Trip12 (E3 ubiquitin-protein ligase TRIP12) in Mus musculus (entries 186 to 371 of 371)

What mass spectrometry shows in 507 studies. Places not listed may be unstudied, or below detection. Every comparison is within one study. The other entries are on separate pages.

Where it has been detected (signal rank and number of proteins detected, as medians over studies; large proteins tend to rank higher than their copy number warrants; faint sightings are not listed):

* astrocytes [#2800 of 6800 (2 studies, 1600 to 4000)]
* embryonic cerebral cortex [#2700 of 6200 (2 studies, 1900 to 3400)]
* lung adenocarcinoma cells [#2500 of 5500 (1 study)]
* liver [#2600 of 5700 (49 studies, middle half 1900 to 3100)]
* colon (Mus musculus with Citrobacter rodentium) [#2400 of 4700 (1 study)]
* Paneth cells (Mus musculus with Salmonella enterica) [#2300 of 4600 (1 study)]
* quadriceps muscle [#1900 of 3100 (1 study)]
* ovary [#2900 of 6900 (2 studies, 1500 to 4300)]
* Paneth cells [#2400 of 4600 (1 study)]
* prefrontal cortex [#2800 of 6300 (2 studies, 2700 to 2800)]
* paw skin [#2900 of 6900 (2 studies, 2800 to 3000)]
* skin fibroblasts [#2600 of 5400 (1 study)]
* aorta [#2200 of 4000 (2 studies, 1400 to 3000)]
* cardiomyocytes [#2700 of 5800 (2 studies, 1900 to 3400)]
* Hoxb8-derived macrophages [#2500 of 5100 (2 studies, 2500 to 2600)]
* mIMCD-3 cells [#2500 of 5100 (2 studies, 1200 to 3800)]
* NCU10K cells [#2100 of 3600 (1 study)]
* calvarial osteoblasts [#2500 of 4800 (1 study)]
* brain [#2900 of 6700 (20 studies, middle half 2400 to 3700)]
* subcutaneous adipose tissue [#3300 of 8700 (1 study)]
* stomach [#3100 of 7700 (3 studies, 3000 to 4000)]
* NIH-3T3 cells [#2800 of 5700 (3 studies, 2300 to 3500)]
* splenic red pulp macrophages [#2900 of 6400 (1 study)]
* jejunum [#3200 of 7600 (2 studies, 3100 to 3300)]
* cerebral cortex [#3000 of 6500 (6 studies, 1800 to 4500)]
* peritoneal macrophages [#3100 of 6800 (1 study)]
* epididymal white adipose tissue [#3000 of 6200 (3 studies, 1100 to 4000)]
* cultured microglia [#3200 of 7000 (1 study)]
* cancer-associated fibroblasts [#2800 of 5500 (1 study)]
* cortex [#3100 of 6700 (1 study)]
* cerebellum [#3300 of 6900 (3 studies, 2200 to 4300)]
* pancreatic cancer cells [#3300 of 7100 (1 study)]
* gonadal white adipocytes [#3500 of 7600 (1 study)]
* intestine [#3500 of 7800 (2 studies, 2900 to 4200)]
* cortical cultures (Mus musculus with Human alphaherpesvirus 1) [#2600 of 4100 (1 study)]
* hippocampus [#3100 of 5800 (15 studies, middle half 2800 to 3400)]
* hypothalamus [#3400 of 7100 (3 studies, 2800 to 4100)]
* thoracic aorta [#3600 of 7900 (1 study)]
* kidney medullary cells [#2700 of 4200 (1 study)]
* kidney tubules [#3200 of 6100 (2 studies, 3000 to 3400)]
* forebrain excitatory neurons [#2800 of 4700 (1 study)]
* CLU177 cells [#2700 of 4100 (1 study)]
* soleus muscle [#3100 of 5100 (2 studies, 2700 to 3500)]
* small intestine epithelium [#3100 of 4900 (1 study)]
* right atrium [#3300 of 5500 (2 studies, 3100 to 3500)]
* cecum [#2900 of 4200 (1 study)]
* dorsal root ganglion [#3900 of 7900 (3 studies, 3700 to 4700)]
* left atrium [#3200 of 5300 (2 studies, 3000 to 3500)]
* small cell lung cancer cells [#3400 of 5700 (1 study)]
* adipose tissue [#3700 of 6500 (1 study)]
* hematopoietic progenitor cells [#3800 of 6600 (1 study)]
* right ventricle [#3300 of 5100 (1 study)]
* left ventricle [#3400 of 5200 (2 studies, 3000 to 3900)]
* dentate gyrus [#3300 of 4700 (1 study)]
* pancreatic cancer organoids [#3500 of 5100 (1 study)]
* small intestine [#3800 of 6000 (2 studies, 3400 to 4200)]
* pancreas [#4200 of 7400 (2 studies, 3900 to 4500)]
* sciatic nerve [#4100 of 7100 (2 studies, 3700 to 4600)]
* subcutaneous white adipose tissue [#3900 of 6100 (3 studies, 3200 to 4100)]
* brown adipose tissue [#3900 of 6100 (3 studies, 3100 to 4100)]
* gonadal adipose tissue [#4000 of 6400 (1 study)]
* large intestine [#4500 of 7300 (1 study)]

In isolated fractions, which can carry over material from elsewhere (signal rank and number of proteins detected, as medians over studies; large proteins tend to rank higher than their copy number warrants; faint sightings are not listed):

* embryonic stem cells, nuclear extract [#84 of 3200 (2 studies, 53 to 120)]
* forebrain excitatory neurons, nucleus [#130 of 2100 (1 study)]
* C2C12 cells, nucleus [#220 of 5800 (1 study)]
* embryonic stem cells, mitotic chromosomes [#160 of 3100 (1 study)]
* embryonic stem cells, chromatin [#190 of 3400 (6 studies, 130 to 280)]
* early differentiated embryonic stem cells, chromatin [#210 of 4200 (1 study)]
* neocortex, 80S ribosomes [#170 of 2200 (1 study)]
* embryonic stem cells, nucleus [#280 of 4200 (3 studies, 180 to 830)]
* neocortex, polysomes [#190 of 2000 (1 study)]
* pachytene/diplotene/diakinesis spermatocytes, chromatin [#240 of 2000 (1 study)]
* stem cells, chromatin [#400 of 4600 (1 study)]
* pluripotent stem cells, chromatin [#450 of 5600 (1 study)]
* epiblast stem cells, chromatin [#400 of 4000 (1 study)]
* leptotene/zygotene spermatocytes, chromatin [#320 of 1700 (1 study)]
* embryonic stem cells, cytosol [#540 of 3300 (1 study)]
* brain endothelial cells, extracellular vesicles [#710 of 4900 (1 study)]
* liver, pericentric heterochromatin [#480 of 2100 (1 study)]
* brain, pericentric heterochromatin [#560 of 2800 (1 study)]
* iKras PDAC cells, RNA-bound proteins (OOPS interface) [#620 of 2200 (1 study)]
* induced regulatory T cells, cell surface [#650 of 2400 (1 study)]
* pancreas, soluble fraction [#860 of 4000 (1 study)]
* bone marrow, cytoplasm [#1400 of 7300 (1 study)]
* C2C12 cells, cytoplasm [#1500 of 6900 (1 study)]
* primary myoblasts, cytoplasm [#1100 of 3800 (1 study)]
* heart left ventricle, soluble fraction [#1400 of 5500 (1 study)]
* bone marrow, membranes [#2000 of 8900 (1 study)]

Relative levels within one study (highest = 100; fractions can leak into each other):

* blastocyst 100, 2-cell embryo 18, germinal vesicle oocytes 18, morula 18, down to 4-cell embryo 8
* blastocyst 100, late 1-cell embryo 77, late 2-cell embryo 69, MII oocytes 62, down to 8-cell embryo 41
* microglia 100, BV-2 cells 43, cultured microglia 37
* spleen 100, bone marrow 95, liver 70, lung 70, down to heart 47
* paw skin 100, dorsal spinal cord 55, dorsal root ganglion 51, sciatic nerve 39
* fractions of neural stem cells: nucleus 100, whole 36, cytosol 26

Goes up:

* blastocyst vs full-grown oocyte [blastocysts from C57BL/6J female x PWK/PhJ male mice, cultured in vitro from 8-cell embryos vs full-grown oocytes of C57BL/6J female mice]: 3.1x (n=2)
* wild-type C. rodentium-attached cells (6 dpi) vs uninfected [EpCAM+ colonic epithelial cells sorted from distal colon of C57BL/6 mice]: 1.3x (n=3)
* Pam3CSK4 (100 ng/mL, 6 h) vs untreated [immortalized bone-marrow-derived macrophages from mice]: 2x (n=3)
* Pam3CSK4 priming then transfected Kdo2-lipid A vs untreated [immortalized bone-marrow-derived macrophages from mice]: 1.5x (n=3)
* postnatal day 5 vs day 2 [oocytes isolated from mouse ovaries]: 2.1x (n=6)
* cerulein-induced acute pancreatitis vs sham [pancreas of mice]: 1.5x (n=6)
* IFN-γ and LPS (24 h) vs untreated [mouse RAW264.7 macrophage cell line]: 2.2x (n=3, technical repeats)
* LPS vs untreated, in ROSA control knockout cells [RAW264.7-Dox-Cas9 mouse macrophage cells with Cas9 induced by doxycycline]: 1.7x (n=3)
* Ube2h conditional knockout (Vav1-Cre) vs wild type [sorted blood reticulocytes of mice]: 1.5x (n=3)
* Maea conditional knockout (Vav1-Cre) vs wild type [sorted blood reticulocytes of mice]: 1.5x (n=2)

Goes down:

* DSS colitis day 80 vs healthy [decellularized extracellular matrix of colon from mice]: 2.7x (n=5)
* cycloheximide (12 h) vs untreated (12 h) [cultured early preimplantation embryos of mice]: 2.5x (n=2)
* 72 h of epiblast-like cell induction vs untreated [mouse embryonic stem cells (E14TG2a) differentiated towards epiblast-like cells]: 2x (n=4)
* 72 h vs 0 h [mouse embryonic stem cell-derived gastruloids]: 1.6x (n=3)
* 96 h vs 0 h [mouse embryonic stem cell-derived gastruloids]: 1.9x (n=3)
* 120 h vs 0 h [mouse embryonic stem cell-derived gastruloids]: 1.8x (n=3)
* differentiated enterocyte-like state (Wnt inhibition with IWP-2) vs crypt-like state (Wnt stimulation with CHIR99021) [mini-gut organoids grown from mouse Lgr5+ intestinal stem cells in Matrigel]: 1.9x (n=3)
* differentiated (Wnt inhibition, IWP-2) vs crypt-like (Wnt stimulation, CHIR99021) [mini-gut organoids grown in Matrigel from mouse Lgr5+ intestinal stem cells]: 1.9x (n=3)
* unilateral ureteral obstruction vs sham operation [kidney of adult mice]: 2.5x (n=5)
* 24 h 2D culture of primary hepatocytes vs whole liver [primary hepatocytes isolated from liver of adult male C57BL/6NTac mice and 2D-cultured vs liver of adult male C57BL/6NTac mice]: 3.4x (n=8)

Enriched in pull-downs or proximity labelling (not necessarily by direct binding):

* FLAG-C18ORF25 pull-down vs FLAG-GFP alone, basal state [anti-FLAG pull-downs from mouse C2C12 myotubes expressing FLAG-C18ORF25 vs anti-FLAG pull-downs from mouse C2C12 myotubes expressing FLAG-GFP]: 6.4x (n=4)
* anti-GR pull-down vs IgG pull-down, in wild-type cells [anti-GR ChIP pull-downs from mouse embryonic fibroblasts]: quantified only in wild-type GR (n=3)
* EdU pulse vs DMSO control, harvested immediately [streptavidin pull-downs of EdU-labelled DNA-bound proteins from murine polyomavirus-infected C57 mouse embryonic fibroblasts]: 21x (n=5)
* EdU pulse-chase (2 h) vs DMSO control with 2 h chase [streptavidin pull-downs of EdU-labelled DNA-bound proteins from murine polyomavirus-infected C57 mouse embryonic fibroblasts]: 8.9x (n=5)
* Klf2 pull-down vs control pull-down [nuclear extracts of mouse embryonic stem cells incubated with beads]: 2.7x (n=2, technical repeats)
* CBX1 reader-BASU pull-down vs nuclear BASU alone [streptavidin pull-downs of nuclear lysates from mouse embryonic stem cells expressing BASU-tagged constructs]: 5x (n=4)
* CBX7 reader-BASU pull-down vs nuclear BASU alone [streptavidin pull-downs of nuclear lysates from mouse embryonic stem cells expressing BASU-tagged constructs]: 4.6x (n=4)
* CBX7-TAF3 dual reader-BASU pull-down vs nuclear BASU alone [streptavidin pull-downs of nuclear lysates from mouse embryonic stem cells expressing BASU-tagged constructs]: 2.2x (n=4)
* MBD1 MBD reader-BASU pull-down vs nuclear BASU alone [streptavidin pull-downs of nuclear lysates from mouse embryonic stem cells expressing BASU-tagged constructs]: 2.5x (n=4)
* FLAG-Eif4a2 PTC pull-down vs empty FLAG vector [anti-FLAG pull-downs from Eif4a2-knockout mouse embryonic stem cells]: 3.2x (n=3)
* H3K9me3-targeted ProtA-Turbo vs IgG-targeted control, in Suv39h wild-type cells [streptavidin pull-downs after antibody-targeted ProtA-Turbo biotinylation in mouse embryonic stem cells]: 3.1x (n=2)
* TET1 pull-down from wild-type cells vs Tet1 knockout cells [anti-TET1 ChIP-MS pull-downs from mouse embryonic stem cells grown in serum plus LIF]: 2.9x (n=3)
* anti-ESRRB IP vs control antibody IP, asynchronous cells [control-antibody and anti-ESRRB chromatin immunoprecipitates from crosslinked mouse E14 embryonic stem cells]: 4.7x (n=3)
* KLF5 antibody pull-down vs IgG control [anti-KLF5 and control IgG immunoprecipitations from mouse E14 embryonic stem cells]: 13x (n=3)
* HRP-coated E. coli phagosome labeling vs unlabeled E. coli control [phagosome lumen proximity-labeling pull-downs from immortalized mouse bone marrow-derived macrophages]: 3.6x (n=3)
* Biotin-pd7SK pull-down vs scrambled Biotin-scr control [streptavidin pull-downs with biotinylated RNA oligonucleotides from lysate of mouse NSC-34 cells]: 2.4x (n=3)

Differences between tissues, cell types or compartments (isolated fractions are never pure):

* MoVes vs small EVs [extracellular vesicles from mouse 4T1 breast cancer cells]: 2.7x lower (n=3)
* pericentric heterochromatin vs whole nuclei, brain [Mus musculus brain]: 38x higher (n=3)
* brain capillary fraction vs whole brain lysate [Mus musculus]: 2.4x higher (n=4)
* GFP-positive interneurons vs GFP-negative cells, both sham [Mus musculus]: 1.8x lower (n=6)
* nuclear extract vs cytosolic fraction [fractions of E14 mouse embryonic stem cells]: 3.6x higher (n=2)
* BFP-positive vs reporter-negative cells [FACS-sorted cells from mouse embryonic stem cell-derived gastruloids]: 2x higher (n=3)
* liver vs kidney [Mus musculus]: 1.8x lower (n=4)
* lung vs liver, ZT7 [Mus musculus nuclear extract]: 2.1x lower (n=3)
* nucleus vs whole cell input [mouse neural stem cells]: 2.8x higher (n=4)
* nucleus vs cytosol [mouse neural stem cells]: 3.6x higher (n=4)
* podocytes vs endothelial cells [Mus musculus]: 1.9x lower (n=5)

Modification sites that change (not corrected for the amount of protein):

* S1020 phosphorylation (G5E870): insulin stimulation vs no insulin, both untreated [3T3-L1 adipocytes differentiated in culture from fibroblasts]: 3.4x higher (n=4)
* S1020 phosphorylation (G5E870): chronic insulin vs untreated, both insulin-stimulated [mouse 3T3-L1 adipocytes differentiated in culture]: 2.4x lower (n=4)
* S1020 phosphorylation (G5E870): dexamethasone vs untreated, both insulin-stimulated [mouse 3T3-L1 adipocytes differentiated in culture]: 1.9x lower (n=4)
* S1020 phosphorylation (G5E870): dexamethasone vs untreated, both unstimulated [mouse 3T3-L1 adipocytes differentiated in culture]: 1.7x lower (n=4)
* S1020 phosphorylation (G5E870): 72 h of epiblast-like cell induction vs untreated [mouse embryonic stem cells (E14TG2a) differentiated towards epiblast-like cells]: 3.3x lower (n=4)
* S1024 phosphorylation (G5E870): dexamethasone vs untreated, both insulin-stimulated [mouse 3T3-L1 adipocytes differentiated in culture]: 2.3x lower (n=4)
* S1024 phosphorylation (G5E870): dexamethasone vs untreated, both unstimulated [mouse 3T3-L1 adipocytes differentiated in culture]: 2.6x lower (n=4)
* S1024 phosphorylation (G5E870): TrkC D240A;D242A knock-in vs wild type [cortex of 4-6 week-old mice]: 1.3x lower (n=4)
* S1024 phosphorylation (G5E870): HBSS starvation (1 h) vs fed DMEM, in ULK1-re-expressing cells [ULK1/ULK2 double knockout mouse embryonic fibroblasts]: 1.8x lower (n=5)
* S1024 phosphorylation (G5E870): 72 h of epiblast-like cell induction vs untreated [mouse embryonic stem cells (E14TG2a) differentiated towards epiblast-like cells]: 2.8x lower (n=4)
* S1024 phosphorylation (G5E870): etoposide (0.5 µM, 4 h) vs untreated [mouse embryonic stem cells grown in SILAC medium]: 1.8x lower (n=2)
* S1024 phosphorylation (G5E870): day 3 vs day 1 after plating, wild-type Erk1 [mouse NIH3T3 cell clones stably expressing human Erk1]: 3.3x lower (n=3)
* S1024 phosphorylation (G5E870): Fgfr2 lacking exon 18 fused to Bicc1 vs full-length Fgfr2 fused to Bicc1 [mouse NMuMG mammary epithelial cells stably expressing the indicated construct]: 1.7x higher (n=3)
* S1030 phosphorylation (G5E870): dexamethasone vs untreated, both unstimulated [mouse 3T3-L1 adipocytes differentiated in culture]: 3.1x lower (n=4)
* S1030 phosphorylation (G5E870): Ybx1 shRNA knockdown vs non-targeting shRNA [mouse Ba/F3 pro-B cells expressing JAK2 V617F]: 2.5x higher (n=4)
* S1030 phosphorylation (G5E870): high KCl (56 mM, 5 min) vs low KCl (5.6 mM, 5 min) [cultured hippocampal neurons from mouse embryos (DIV21)]: 2.2x lower (n=4)
* S1049 phosphorylation (G5E870): dexamethasone vs untreated, both insulin-stimulated [mouse 3T3-L1 adipocytes differentiated in culture]: 1.8x lower (n=4)
* S1049 phosphorylation (G5E870): dexamethasone vs untreated, both unstimulated [mouse 3T3-L1 adipocytes differentiated in culture]: 2x lower (n=4)
* S1049 phosphorylation (G5E870): 450 mOsm/l medium vs 350 mOsm/l control, both at 37 °C [quiescent primary lung fibroblasts from mice, grown to confluence in culture]: 1.3x higher (n=2)
* S1049 phosphorylation (G5E870): p38a deletion (4-hydroxytamoxifen) vs ethanol vehicle [mouse mammary tumour cells with a conditional p38a (Mapk14) allele, SILAC-labelled cultures, phosphopeptide-enriched]: 1.9x lower (n=7)
* S1063 phosphorylation (G5E870): insulin (100 nM, 10 min) vs no insulin, in control cells [mouse 3T3-L1 adipocytes differentiated in culture]: 5x higher (n=6)
* S1063 phosphorylation (G5E870): insulin (100 nM, 10 min) vs no insulin, in MPQ-treated cells [mouse 3T3-L1 adipocytes differentiated in culture]: 5.3x higher (n=4)
* S1063 phosphorylation (G5E870): MEK inhibitor vs DMSO [mouse Ba/F3 pro-B cells expressing JAK2 V617F]: quantified only in DMSO (n=4)
* S1409 phosphorylation (G5E870): 72 h of epiblast-like cell induction vs untreated [mouse embryonic stem cells (E14TG2a) differentiated towards epiblast-like cells]: 2.1x lower (n=4)
* S1409 phosphorylation (G5E870): 450 mOsm/l medium vs 350 mOsm/l control, both at 37 °C [quiescent primary lung fibroblasts from mice, grown to confluence in culture]: 1.6x higher (n=2)
* S1409 and/or T1410 phosphorylation (G5E870): JAK2 V617F vs wild-type JAK2, both untreated [mouse Ba/F3 pro-B cells expressing JAK2]: quantified only in V617F untreated (n=4)
* S154 phosphorylation (G5E870): norepinephrine (30 min) vs untreated [isolated pancreatic islets of mice]: 1.5x lower (n=3)
* S1610 phosphorylation (G5E870): cisplatin (5 µM, 4 h) vs untreated [mouse embryonic stem cells grown in SILAC medium]: 1.7x higher (n=6)
* S1610 phosphorylation (G5E870): etoposide (0.5 µM, 4 h) vs untreated [mouse embryonic stem cells grown in SILAC medium]: 3.3x higher (n=2)
* S239 phosphorylation (G5E870): 72 h of epiblast-like cell induction vs untreated [mouse embryonic stem cells (E14TG2a) differentiated towards epiblast-like cells]: 2.9x lower (n=4)
* S241 phosphorylation (G5E870): EPO vs untreated, wild-type JAK2 [mouse Ba/F3 pro-B cells expressing JAK2]: 1.6x lower (n=4)
* S310 phosphorylation (G5E870): dexamethasone vs untreated, both insulin-stimulated [mouse 3T3-L1 adipocytes differentiated in culture]: 1.9x lower (n=4)
* S310 phosphorylation (G5E870): dexamethasone vs untreated, both unstimulated [mouse 3T3-L1 adipocytes differentiated in culture]: 1.6x lower (n=4)
* S312 phosphorylation (G5E870): chronic insulin vs untreated, both insulin-stimulated [mouse 3T3-L1 adipocytes differentiated in culture]: 1.7x lower (n=4)
* S312 phosphorylation (G5E870): dexamethasone vs untreated, both insulin-stimulated [mouse 3T3-L1 adipocytes differentiated in culture]: 1.7x lower (n=4)
* S312 phosphorylation (G5E870): dexamethasone vs untreated, both unstimulated [mouse 3T3-L1 adipocytes differentiated in culture]: 1.7x lower (n=4)
* S312 phosphorylation (G5E870): JAK2 V617F vs wild-type JAK2, both untreated [mouse Ba/F3 pro-B cells expressing JAK2]: 1.7x higher (n=4)
* S312 phosphorylation (G5E870): 72 h of epiblast-like cell induction vs untreated [mouse embryonic stem cells (E14TG2a) differentiated towards epiblast-like cells]: 2.4x lower (n=4)
* S430 phosphorylation (G5E870): TrkC D240A;D242A knock-in vs wild type [cortex of 4-6 week-old mice]: 1.3x higher (n=4)
* S77 phosphorylation (G5E870): EPO vs untreated, wild-type JAK2 [mouse Ba/F3 pro-B cells expressing JAK2]: 1.7x lower (n=4)
* T1065 phosphorylation (G5E870): ruxolitinib and EPO vs EPO alone, wild-type JAK2 [mouse Ba/F3 pro-B cells expressing JAK2]: 4x lower (n=4)
* T1410 phosphorylation (G5E870): dexamethasone vs untreated, both insulin-stimulated [mouse 3T3-L1 adipocytes differentiated in culture]: 2.1x lower (n=4)
* T1410 phosphorylation (G5E870): 72 h of epiblast-like cell induction vs untreated [mouse embryonic stem cells (E14TG2a) differentiated towards epiblast-like cells]: 2.5x lower (n=4)
* T1410 phosphorylation (G5E870): Fgfr2 lacking exon 18 overexpression vs GFP [mouse NMuMG mammary epithelial cells stably expressing the indicated construct]: 1.6x higher (n=4)
* Y844 phosphotyrosine (G5E870): Fgfr2 lacking exon 18 vs full-length Fgfr2 [mouse NMuMG mammary epithelial cells stably expressing the indicated construct]: 2.2x higher (n=3)